# Sus scrofa RPN2, Dolichyl-diphosphooligosaccharide--protein glycosyltransferase subunit 2

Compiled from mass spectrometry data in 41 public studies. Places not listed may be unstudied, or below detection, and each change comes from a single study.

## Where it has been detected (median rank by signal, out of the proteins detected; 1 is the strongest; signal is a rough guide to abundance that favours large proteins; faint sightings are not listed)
anterior pituitary cells [no. 120 of 6400 (1 study)]
distal colon [no. 140 of 3200 (1 study)]
granulosa cells [no. 160 of 3700 (2 studies, 100 to 220)]
cecum [no. 170 of 3500 (1 study)]
jejunum [no. 180 of 3500 (1 study)]
ileum [no. 180 of 3300 (1 study)]
stomach fundus [no. 170 of 2400 (1 study)]
pancreatic ductal organoids [no. 330 of 8300 (1 study)]
duodenum [no. 210 of 3500 (1 study)]
jejunum (Sus scrofa domesticus with Porcine epidemic diarrhea virus) [no. 130 of 1300 (1 study)]
stomach pylorus [no. 210 of 3000 (1 study)]
pancreas [no. 320 of 6500 (2 studies, 160 to 480)]
proximal colon [no. 280 of 3500 (1 study)]
endometrium [no. 360 of 5100 (1 study)]
jejunum [no. 200 of 1300 (1 study)]
bladder urothelium [no. 120 of 490 (1 study)]
breast [no. 260 of 2200 (1 study)]
vocal fold [no. 220 of 1600 (1 study)]
liver [no. 350 of 3700 (2 studies, 320 to 370)]
muscle satellite cells [no. 300 of 2700 (1 study)]
IPEC-J2 cells [no. 280 of 2000 (1 study)]
liver [no. 260 of 1500 (1 study)]
artery [no. 320 of 2100 (1 study)]
IPEC-J2 cells (Sus scrofa with Salmonella enterica) [no. 320 of 2100 (1 study)]
kidney [no. 420 of 3300 (1 study)]
lung lower lobe [no. 430 of 3200 (1 study)]
articular cartilage [no. 180 of 520 (1 study)]
airway leukocytes [no. 390 of 2400 (1 study)]
lung upper lobe [no. 440 of 2900 (1 study)]
small intestine submucosa [no. 310 of 1300 (1 study)]
maxillary alveolar bone [no. 190 of 430 (1 study)]
lung [no. 670 of 4600 (1 study)]
mandibular alveolar bone [no. 200 of 400 (1 study)]
lung [no. 660 of 4200 (2 studies, 610 to 710)]
longissimus dorsi muscle [no. 830 of 5100 (1 study)]
glomerulus [no. 620 of 1400 (1 study)]
retina [no. 440 of 650 (1 study)]
caudate nucleus [no. 1400 of 5100 (1 study)]
heart [no. 720 of 1400 (1 study)]
skeletal muscle [no. 920 of 2100 (3 studies, 820 to 1300)]
left atrium [no. 1700 of 5200 (1 study)]
peripheral blood mononuclear cells [no. 1300 of 2800 (1 study)]
heart left ventricle [no. 1400 of 3500 (1 study)]
heart [no. 1100 of 2000 (2 studies, 840 to 1400)]
cerebral cortex [no. 1800 of 4600 (1 study)]
fermented sausage (Sus scrofa with Lactococcus lactis) [no. 1200 of 1900 (1 study)]
right atrium [no. 2100 of 5200 (1 study)]
right ventricle [no. 2300 of 5000 (1 study)]
left ventricle [no. 2700 of 5000 (1 study)]

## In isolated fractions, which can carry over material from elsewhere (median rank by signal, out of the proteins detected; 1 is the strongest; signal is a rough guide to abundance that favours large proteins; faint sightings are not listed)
gastric parietal cells, stimulation-associated vesicles [no. 220 of 2400 (1 study)]
artery, decellularized extracellular matrix [no. 230 of 2400 (1 study)]
breast, decellularized extracellular matrix [no. 190 of 1300 (1 study)]
liver, microsomes [no. 290 of 1600 (1 study)]
gastric parietal cells, tubulovesicles [no. 390 of 2400 (1 study)]
liver, microsomes [no. 440 of 1800 (1 study)]

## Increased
liver microsomes of Göttingen minipigs; postnatal day 28 vs adult: 2.3-fold (n=4)
liver microsomes of Göttingen minipigs; postnatal day 7 vs adult: 1.8-fold (n=4)

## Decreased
backfat of Ningxiang barrow pigs; 240 days vs 60 days of age: 1.3-fold (n=3)